ZDHHC8 (Palmitoyltransferase ZDHHC8), Homo sapiens

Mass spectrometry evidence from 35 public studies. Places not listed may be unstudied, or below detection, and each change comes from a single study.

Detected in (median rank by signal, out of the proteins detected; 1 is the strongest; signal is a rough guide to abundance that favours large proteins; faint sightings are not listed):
blastocyst — no. 1200 of 5800 (1 study)
HBEC3-KT cells — no. 3000 of 4600 (1 study)
mesenchymal stem cells — no. 4400 of 6800 (1 study)
lentoid bodies — no. 5700 of 8700 (1 study)
IMR-90 cells — no. 5800 of 8800 (1 study)
lung endothelial cells — no. 5800 of 8500 (1 study)
cardiac endothelial cells — no. 5900 of 8400 (1 study)
liver endothelial cells — no. 5900 of 8400 (1 study)
brain endothelial cells — no. 5900 of 8500 (1 study)
aortic endothelial cells — no. 6000 of 8600 (1 study)
SK-MEL-28 cells — no. 7500 of 11000 (1 study)

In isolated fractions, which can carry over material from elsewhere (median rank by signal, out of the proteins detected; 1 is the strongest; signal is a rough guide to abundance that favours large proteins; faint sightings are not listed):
angular gyrus, sarkosyl-insoluble fraction — no. 660 of 4000 (1 study)

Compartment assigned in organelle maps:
plasma membrane (UniProt gives Golgi and mitochondrion) — U2OS cells

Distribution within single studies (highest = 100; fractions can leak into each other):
thyroid cancer cells 100, esophagus cancer cell lines 77, breast cancer cell lines 68, ovary cancer cell lines 66, down to biliary tract cancer cell lines 19
HCC1143 cells 100, HCC38 cells 96, SUM149PT cells 87, MDA-MB-157 cells 68, down to T47D cells 29

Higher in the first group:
human ASC/TERT1 adipose-derived mesenchymal stem cells carrying an empty vector | osteogenic induction for 14 days vs growth medium (day 0), mock control cells | 2x (n=3)
lysosomes purified from human HEK293T cells | LYSET knockout vs wild type | 5.7x (n=3)
human Huh7 hepatoma cells | 10 mM FAC vs untreated | 1.5x (n=4)
human Huh7 hepatoma cells | 10 mM FAC with copper vs untreated | 1.5x (n=4)
human PaTu-8988T pancreatic cancer cells | 5 uM brequinar (24 h) vs DMSO | 1.4x (n=3)
human SH-SY5Y neuroblastoma cells | differentiation for 10 days vs undifferentiated, wild type | 2.4x (n=3)

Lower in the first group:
adrenal gland tissue from children | adrenocortical tumour vs normal adrenal tissue | 1.5x (n=32)
human induced pluripotent stem cells 201B7 vs human dermal fibroblasts HDF1388 in culture | iPSC 201B7 vs parental dermal fibroblasts | quantified only in Fibroblasts (n=3)
human pancreatic ductal adenocarcinoma cells | JWJ-01-306 (5 days) vs DMSO | 1.7x (n=3)
in vitro differentiated human SGBS adipocytes | 10 µM TBBPA vs DMSO (8 days) | 2.1x (n=4)
in vitro differentiated human SGBS adipocytes | 10 µM TCBPA vs DMSO (8 days) | 1.8x (n=4)

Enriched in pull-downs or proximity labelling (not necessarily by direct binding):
BirA*-FLAG bait BioID streptavidin pull-downs from human Flp-In T-REx 293 cells | Kir2.1 wild-type BioID vs transmembrane control BioID | quantified only in Kir2.1 WT (n=3)
streptavidin pull-downs from human Flp-In T-REx HEK293 cells expressing BirA* fusion proteins, treated with tetracycline and biotin | EPHB6-BirA*-FLAG pull-down vs YFP-BirA*-FLAG control | quantified only in EPHB6 bait (n=3)
streptavidin pull-downs from human HEK293T cells | miniTurbo-CSNK1G1 (30 min biotin) vs miniTurbo-V5 alone (60 min biotin) | quantified only in CK1γ1 bait (n=3)
streptavidin pull-downs from human HEK293T cells | miniTurbo-CSNK1G2 (30 min biotin) vs miniTurbo-V5 alone (60 min biotin) | quantified only in CK1γ2 bait (n=3)
streptavidin pull-downs from human HEK293T cells | miniTurbo-CSNK1G3 (30 min biotin) vs miniTurbo-V5 alone (60 min biotin) | quantified only in CK1γ3 bait (n=3)
streptavidin pull-downs of biotinylated proteins from human HEK293 T-REx cells expressing miniTurboID-V5 | PRICKLE3 miniTurboID vs miniTurboID alone | 4x (n=5)
streptavidin pull-downs of biotinylated proteins from human MRC-5/hTERT lung fibroblasts expressing TurboID fusions | TYK2-TurboID vs TurboID-GFP-NES, both with IFN-α2 for 20 min | quantified only in TYK2 20 min (n=3)

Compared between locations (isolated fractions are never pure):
extracellular vesicles from human MDA-MB-231 breast cancer cells | MoVes vs small EVs | 8.6x lower (n=3)

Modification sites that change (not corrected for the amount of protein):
S286 phosphorylation (Q9ULC8): human BL-2 Burkitt lymphoma cells | 30 min anti-IgM stimulation vs unstimulated, both with DMSO solvent | 1.4x higher (n=2)
S286 phosphorylation (Q9ULC8): human ML-1 cells | 10% serum (10 min) vs untreated | 5.1x higher (n=4)
S299 and/or S302 phosphorylation (Q9ULC8): human U251 glioblastoma cells | 10 µM ALGERNON (72 h) vs untreated | 1.7x lower (n=4)
S453 phosphorylation (Q9ULC8): human cardiac myocytes (HCM) in culture | 10% serum (10 min) vs untreated | 25x higher (n=4)
S453 phosphorylation (Q9ULC8): human DLD-1 cells | 10% serum (10 min) vs untreated | 7.7x higher (n=4)
S453 phosphorylation (Q9ULC8): human ML-1 cells | 10% serum (10 min) vs untreated | 30x higher (n=4)
S526 phosphorylation (Q9ULC8): human RPE-1 retinal pigment epithelial cells | DYRK1A(WT)-SFB overexpression vs parental | 1.4x higher (n=4)
S526 phosphorylation (Q9ULC8): human RPE-1 retinal pigment epithelial cells | kinase-dead DYRK1A(K188R)-SFB vs wild-type DYRK1A-SFB overexpression | 1.7x lower (n=4)
S526 phosphorylation (Q9ULC8): human skin-derived mast cells cultured from skin | SCF (8 min) vs untreated | 1.9x lower (n=3)
S526 phosphorylation (Q9ULC8): human skin-derived mast cells cultured from foreskin tissue | SCF (8 min) vs untreated | 1.9x lower (n=3)
S526 phosphorylation (Q9ULC8): human SW-480 colorectal adenocarcinoma cells | LB-100 (4 µM, 12 h) vs untreated | 1.9x lower (n=4)
S606 phosphorylation (Q9ULC8): human cardiac myocytes (HCM) in culture | 10% serum (10 min) vs untreated | 6.1x lower (n=4)
S606 phosphorylation (Q9ULC8): human DLD-1 cells | 10% serum (10 min) vs untreated | 1.9x lower (n=4)
S606 phosphorylation (Q9ULC8): human HaCaT cells | 10% serum (10 min) vs untreated | 1.7x lower (n=4)
S606 phosphorylation (Q9ULC8): human HepG2 cells | 10% serum (10 min) vs untreated | 2.3x lower (n=4)
S606 phosphorylation (Q9ULC8): human MIA PaCa-2 cells | 10% serum (10 min) vs untreated | 2.2x lower (n=4)
S606 phosphorylation (Q9ULC8): human ML-1 cells | 10% serum (10 min) vs untreated | 7.7x lower (n=4)
S606 phosphorylation (Q9ULC8): human pluripotent stem cells differentiating into cerebral organoids | 8 days vs 0 min of differentiation | 1.5x higher (n=4)
S627 phosphorylation (Q9ULC8): human HaCaT cells | 10% serum (10 min) vs untreated | 10x lower (n=4)
S627 phosphorylation (Q9ULC8): human MIA PaCa-2 cells | 10% serum (10 min) vs untreated | 1.6x lower (n=4)
S629 phosphorylation (Q9ULC8): human MIA PaCa-2 cells | 10% serum (10 min) vs untreated | 2.8x lower (n=4)
S661 phosphorylation (Q9ULC8): human ML-1 cells | 10% serum (10 min) vs untreated | 3.2x lower (n=4)
S675 phosphorylation (Q9ULC8): human ML-1 cells | 10% serum (10 min) vs untreated | 11x lower (n=4)
S682 phosphorylation (Q9ULC8): human ML-1 cells | 10% serum (10 min) vs untreated | 2.1x higher (n=4)
S743 phosphorylation (Q9ULC8): human MIA PaCa-2 cells | 10% serum (10 min) vs untreated | 1.6x lower (n=4)
S743 phosphorylation (Q9ULC8): human SW837 colorectal cancer cells | MRTX1257 (72 h) vs DMSO | 1.4x lower (n=4)
T459 phosphorylation (Q9ULC8): human ML-1 cells | 10% serum (10 min) vs untreated | 14x higher (n=4)
Y479 phosphorylation (Q9ULC8): human ML-1 cells | 10% serum (10 min) vs untreated | 1.7x lower (n=4)
Y685 phosphorylation (Q9ULC8): human ML-1 cells | 10% serum (10 min) vs untreated | 6.9x higher (n=4)